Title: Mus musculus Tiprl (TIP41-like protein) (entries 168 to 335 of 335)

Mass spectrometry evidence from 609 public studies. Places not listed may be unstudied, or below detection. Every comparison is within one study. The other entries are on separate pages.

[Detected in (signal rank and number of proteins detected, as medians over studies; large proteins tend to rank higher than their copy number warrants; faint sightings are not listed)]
skeletal muscle  rank 1800 of 3700 (10 studies, middle half 1600 to 2000)
muscle stem cells  rank 2300 of 5900 (2 studies, 1700 to 2800)
B16 cells  rank 2200 of 5600 (1 study)
bone marrow-derived macrophages  rank 2200 of 5600 (10 studies, middle half 2000 to 2400)
heart  rank 1900 of 4100 (27 studies, middle half 1600 to 2100)
Hoxb8-derived neutrophils  rank 1900 of 3900 (1 study)
brain endothelial cells  rank 2100 of 4900 (4 studies, 1900 to 3500)
RAW264.7 cells  rank 2200 of 5300 (3 studies, 1800 to 2300)
T-cell blasts  rank 1900 of 4100 (1 study)
tibialis anterior muscle  rank 1700 of 3000 (1 study)
forebrain excitatory neurons  rank 2100 of 4700 (1 study)
CGR8 cells  rank 2400 of 6000 (1 study)
naive CD4+ T cells  rank 1800 of 3500 (2 studies, 1800 to 1900)
hippocampal CA pyramidal cell layer  rank 1900 of 3800 (1 study)
spinal cord  rank 1800 of 3400 (4 studies, 1500 to 1900)
small cell lung cancer cells  rank 2400 of 5700 (1 study)
right atrium  rank 2300 of 5500 (2 studies, 2300 to 2400)
MPC3 cells  rank 1600 of 2500 (1 study)
embryo  rank 2300 of 5400 (2 studies)
dentate gyrus granule cell layer  rank 1900 of 3700 (1 study)
NCU10K cells  rank 1900 of 3600 (1 study)
left atrium  rank 2300 of 5300 (2 studies, 2200 to 2400)
naive CD8+ T cells  rank 2200 of 4700 (2 studies, 2100 to 2300)
spermatocytes  rank 2700 of 7000 (1 study)
thalamus  rank 3000 of 8800 (1 study)
splenic red pulp macrophages  rank 2600 of 6400 (1 study)
kidney  rank 2500 of 5800 (18 studies, middle half 2300 to 2700)
fibroblasts  rank 2600 of 6400 (2 studies, 2100 to 3100)
mini-oocytes  rank 2500 of 6000 (1 study)
lens  rank 1800 of 3200 (1 study)
prefrontal cortex  rank 2500 of 5600 (4 studies, 1500 to 3600)
intestinal organoids  rank 2400 of 5300 (2 studies, 1900 to 2900)
stomach  rank 2900 of 7700 (3 studies, 2500 to 3100)
small intestine  rank 2600 of 6000 (2 studies, 2300 to 2800)
CLU177 cells  rank 2100 of 4100 (1 study)
late 1-cell embryo  rank 2400 of 5200 (2 studies, 2300 to 2500)
subcutaneous white adipose tissue  rank 2600 of 6100 (3 studies, 2400 to 2900)
cortical cultures (Mus musculus with Human alphaherpesvirus 1)  rank 2200 of 4100 (1 study)
immortalized macrophages  rank 2400 of 4900 (1 study)
oocytes  rank 2100 of 3700 (3 studies, 1200 to 3800)
cancer-associated fibroblasts  rank 2500 of 5500 (1 study)
cortical cultures  rank 2200 of 4200 (1 study)
cardiomyocytes  rank 2600 of 5800 (2 studies, 2400 to 2800)
MII oocytes  rank 2500 of 5200 (2 studies, 2400 to 2600)
epididymal white adipose tissue  rank 2600 of 5500 (4 studies, 2200 to 2600)
Th17 cells  rank 2300 of 4600 (2 studies, 1200 to 3500)
pancreatic cancer organoids  rank 2500 of 5100 (1 study)
forebrain  rank 3000 of 7600 (1 study)
reprogrammed hepatocytes  rank 2200 of 3800 (1 study)
preosteoclasts  rank 2600 of 5600 (1 study)
blastocyst  rank 2300 of 4400 (3 studies, 2300 to 2600)
cecum  rank 2300 of 4200 (1 study)
liver  rank 2600 of 5400 (60 studies, middle half 2100 to 3000)
circle of Willis  rank 2300 of 4000 (1 study)
glomerulus  rank 2600 of 5100 (4 studies, 2000 to 3200)
peritoneal macrophages  rank 3000 of 6800 (1 study)
bone marrow inflammatory monocytes  rank 3000 of 6700 (1 study)
gastric epithelial cells  rank 2400 of 4400 (1 study)
large intestine  rank 3200 of 7300 (1 study)
mIMCD-3 cells  rank 2600 of 5100 (2 studies, 1900 to 3300)
lung tumor  rank 2600 of 5000 (2 studies, 2000 to 3300)
glomeruli  rank 3700 of 9700 (1 study)
gonadal adipose tissue  rank 3000 of 6400 (1 study)
hepatocytes  rank 3300 of 7700 (2 studies, 2500 to 4200)
GT1-7 cells  rank 2300 of 3700 (1 study)
activated CD4+ T cells  rank 2700 of 4800 (1 study)
intestinal crypts  rank 2500 of 4100 (1 study)
osteoclasts  rank 2300 of 3400 (1 study)
forepaw  rank 2300 of 3500 (1 study)
astrocytes  rank 3200 of 6800 (2 studies, 2200 to 4200)
J774A.1 cells  rank 3000 of 5900 (1 study)
macrophages  rank 3000 of 5500 (2 studies, 2500 to 3400)
back skin  rank 2400 of 3600 (1 study)
lineage-negative bone marrow cells  rank 2600 of 4000 (1 study)
lung adenocarcinoma cells  rank 3000 of 5500 (1 study)
tendon  rank 2500 of 3600 (1 study)
proximal colon  rank 3200 of 5900 (1 study)
gonadal white adipocytes  rank 3600 of 7600 (1 study)
bone marrow monocytes  rank 2600 of 4100 (1 study)
intestine  rank 3600 of 7600 (3 studies, 1800 to 3700)
distal colon  rank 3200 of 6000 (1 study)
submandibular gland  rank 2600 of 3900 (1 study)
liver sinusoidal endothelial cells  rank 3400 of 6500 (1 study)
intestinal epithelial cells  rank 3600 of 7300 (1 study)
midbrain  rank 3100 of 5100 (1 study)
sublingual gland  rank 2700 of 3900 (1 study)
kidney medullary cells  rank 2800 of 4200 (1 study)
MIN6 cells  rank 4000 of 8300 (1 study)
full-grown oocytes  rank 2900 of 4200 (1 study)
cortical GFP-negative cells  rank 3000 of 4700 (1 study)
ileum  rank 3500 of 6100 (1 study)
hematopoietic progenitor cells  rank 3900 of 6600 (1 study)
BMA3.1A7 cells  rank 3600 of 5500 (1 study)
colon epithelium (Mus musculus with Citrobacter rodentium)  rank 3900 of 6300 (1 study)
ML-1 cells  rank 4300 of 7000 (1 study)
E0771 cells  rank 4100 of 6000 (1 study)

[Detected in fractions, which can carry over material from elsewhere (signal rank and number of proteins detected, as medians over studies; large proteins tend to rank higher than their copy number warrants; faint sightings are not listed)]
cortical neuron neurites, neurites  rank 370 of 4500 (1 study)
striatum, synaptic membranes  rank 410 of 3000 (1 study)
prefrontal cortex, synaptic membranes  rank 460 of 3100 (1 study)
C2C12 cells, cytoplasm  rank 820 of 6900 (1 study)
cortical neuron soma, soma  rank 870 of 5800 (1 study)
hippocampus, cytosol  rank 1100 of 7800 (1 study)
brain microvessels, microvascular fragments  rank 1200 of 9100 (1 study)
gastrocnemius muscle, soluble fraction  rank 840 of 4300 (1 study)
cerebral cortex, cytosol  rank 1300 of 8200 (1 study)
cerebellum, synaptic membranes  rank 800 of 3000 (1 study)
embryonic stem cells, chromatin  rank 1300 of 7900 (1 study)
bone marrow, cytoplasm  rank 1300 of 7300 (1 study)
cortical cultures, culture medium (Mus musculus with Human alphaherpesvirus 1)  rank 760 of 2600 (1 study)
mesothelial cells, cytosol  rank 1000 of 4200 (1 study)
small intestinal epithelial cells, cytosol  rank 1100 of 4900 (1 study)
astrocytes, culture medium  rank 950 of 3400 (1 study)
cerebral cortex, synaptosomes  rank 2000 of 8100 (1 study)
lung, nuclear extract  rank 2000 of 7400 (1 study)
gonadal white adipocytes, culture medium  rank 2000 of 6900 (1 study)
kidney, nuclear extract  rank 2100 of 7200 (1 study)
hippocampus, synaptosomes  rank 2300 of 8100 (1 study)

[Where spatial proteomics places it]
actin-binding proteins  cortical neurons, primary neurons
cytoplasm  liver

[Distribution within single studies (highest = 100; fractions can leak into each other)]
brain 100, liver 56, kidney 50
thymus 100, spleen 55, lung 16
spleen 100, brain 97, bone marrow 80, small intestine 75, down to liver 47
fractions of neural stem cells: cytosol 100, whole 48, nucleus 7
fractions of 4T1 cells: large extracellular vesicles 100, small extracellular vesicles 62, 2800 g pellet 61, blebbisomes 52, down to motile vesicles 25

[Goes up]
cultured mouse cells with mutant ZNG1 vs cultured mouse cells with wild-type ZNG1 | ZNG1 mutant vs wild type, both with Beng50 | 1.6-fold (n=4)
mouse embryonic fibroblasts and early iPSC colonies during reprogramming with Yamanaka factors | day 3 vs day 0 of reprogramming, wild-type | 1.7-fold (n=3)
mouse embryonic fibroblasts and early iPSC colonies during reprogramming with Yamanaka factors | day 3 vs day 0 of reprogramming, CYLD-deficient | 2.6-fold (n=3)
mouse E14Tg2a embryonic stem cells | 2iL to serum/LIF for 7 days vs 2iL | 1.6-fold (n=3)
mouse kidney medullary (KM) cells | ethanol vs untreated, in wild-type cells | 2.7-fold (n=3)
mouse kidney medullary (KM) cells | ethanol vs untreated, in Bbs4 knockout cells | 4.9-fold (n=3)
whole lenses of postnatal day 1 C57BL/6J mice vs whole lenses of embryonic day 15.5 C57BL/6J mice | postnatal day 1 vs embryonic day 15.5, wild type | 1.4-fold (n=3)
whole lenses of postnatal day 30 C57BL/6J mice vs whole lenses of postnatal day 1 C57BL/6J mice | postnatal day 30 vs postnatal day 1, wild type | 1.8-fold (n=3)
mouse macrophages in culture | Neisseria OMVs (50 µg/mL, 24 h) vs PBS | 1.7-fold (n=3)
cultured primary mouse mast cells | IgE, IL-4 and IL-33 vs untreated | 1.7-fold (n=4)
oocyte-like cells (mini-oocytes) induced in culture from mouse embryonic stem cells vs fully grown oocytes collected from ovaries of mice | 4F mini-oocytes (day 21) vs in vivo fully grown oocytes | 2-fold (n=3)
oocyte-like cells (mini-oocytes) induced in culture from mouse embryonic stem cells vs fully grown oocytes collected from ovaries of mice | 8F mini-oocytes (day 21) vs in vivo fully grown oocytes | 1.7-fold (n=3)
primary hepatocytes isolated from liver of adult male C57BL/6NTac mice and 2D-cultured vs liver of adult male C57BL/6NTac mice | 24 h 2D culture of primary hepatocytes vs whole liver | 2.8-fold (n=8)
testis of 12-day-old mice | Mir465 knockout vs wild type | 1.6-fold (n=4)

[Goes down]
membrane fraction of bone marrow cells from INR leukemic mice co-cultured with bone marrow endothelial cells | Compound 27 Elovl1 inhibitor (7 days) vs vehicle | 1.5-fold (n=3)
interscapular brown adipose tissue of mice | high-fat diet vs normal chow diet | 1.4-fold (n=4)
EpCAM+ colonic epithelial cells sorted from distal colon of C57BL/6 mice | wild-type C. rodentium-attached cells (6 dpi) vs uninfected | 1.6-fold (n=3)
mouse embryonic fibroblasts and early iPSC colonies during reprogramming with Yamanaka factors | CYLD-deficient vs wild-type, day 4 of reprogramming | 1.6-fold (n=3)
hearts of mice | AAV wild-type Rbm20 vs PBS, in wild-type mice | 1.5-fold (n=4)
immortalized bone-marrow-derived macrophages from mice | Pam3CSK4 priming then transfected lipid IVa vs untreated | 1.6-fold (n=3)
intestinal epithelial cells isolated from the colon of mice | wild-type Citrobacter rodentium infection vs uninfected | 1.5-fold (n=2)
CD11b-positive microglia isolated from cerebrum of mice | APP NL-G-F knock-in vs wild type, 12 months old | 1.6-fold (n=3)
mouse NIH-3T3 fibroblasts | valinomycin vs vehicle | 2.6-fold (n=3)
flow-sorted splenic CD4+ T cells from Plasmodium chabaudi-infected mice at day 6 of infection | activated (CD11a-positive) vs control (CD11a-negative) CD4+ T cells, in P2rx7 knockout mice | 2.2-fold (n=3)
subcutaneous white adipose tissue of adult male C57BL/6 mice | high-fat diet vs control diet | 1.8-fold (n=6)
triceps muscle of mice | exercise training vs sedentary | 1.7-fold (n=5)

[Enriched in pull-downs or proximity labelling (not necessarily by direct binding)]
anti-AP-2α pull-downs from embryonic mouse telencephalon (cortex) lysates vs anti-IgG pull-downs from embryonic mouse telencephalon (cortex) lysates | AP-2α pull-down vs control IgG | quantified only in AP-2α pull-down (n=5)

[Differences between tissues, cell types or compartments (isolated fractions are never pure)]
extracellular vesicles from mouse 4T1 breast cancer cells | MoVes vs small EVs | 2.2-fold lower (n=3)
extracellular vesicles from mouse 4T1 breast cancer cells | MoVes vs large EVs | 4.6-fold lower (n=3)
Mus musculus | brain capillary fraction vs whole brain lysate | quantified only in whole brain (n=4)
Mus musculus | isolated brain endothelial cells vs full brain tissue | 1.7-fold lower (n=4)
Mus musculus | dorsal spinal cord vs dorsal root ganglia | 1.9-fold higher (n=6)
Mus musculus | kidney vs brain | 2-fold lower (n=2)
Mus musculus | kidney vs brain | 1.6-fold lower (n=2)
Mus musculus nuclear extract | kidney vs liver, ZT4 | 1.8-fold higher (n=3)
Mus musculus nuclear extract | kidney vs liver, ZT7 | 1.8-fold higher (n=3)
Mus musculus | liver vs brain | 1.8-fold lower (n=2)
Mus musculus | liver vs brain | 1.6-fold lower (n=2)
Mus musculus nuclear extract | lung vs liver, ZT7 | 2.9-fold higher (n=3)
mouse neural stem cells | nucleus vs whole cell input | 7.3-fold lower (n=4)
mouse neural stem cells | nucleus vs cytosol | 16-fold lower (n=4)
soleus muscle of mice, dissected into parts | tendon vs muscle-tendon junction | 2-fold lower (n=4)
Mus musculus | thymus vs spleen | 1.6-fold higher (n=3)

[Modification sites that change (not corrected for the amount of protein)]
S270 phosphorylation (Q8BH58): mouse Ba/F3 pro-B cells expressing JAK2 V617F | MEK inhibitor vs DMSO | 1.7-fold lower (n=4)